# DHX9 – RNA helicase, Oryctolagus cuniculus

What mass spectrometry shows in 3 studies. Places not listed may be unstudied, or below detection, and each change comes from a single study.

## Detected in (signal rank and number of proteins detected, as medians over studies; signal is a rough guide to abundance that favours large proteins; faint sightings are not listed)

* liver [no. 620 of 1100 (1 study)]
* liver (Oryctolagus cuniculus with Rabbit haemorrhagic disease virus) [no. 700 of 1200 (1 study)]
* heart left ventricle [no. 1700 of 4300 (1 study)]

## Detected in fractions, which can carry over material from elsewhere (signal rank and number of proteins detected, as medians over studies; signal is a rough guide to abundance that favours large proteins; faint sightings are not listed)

* brain, extracellular vesicles [no. 260 of 1600 (1 study)]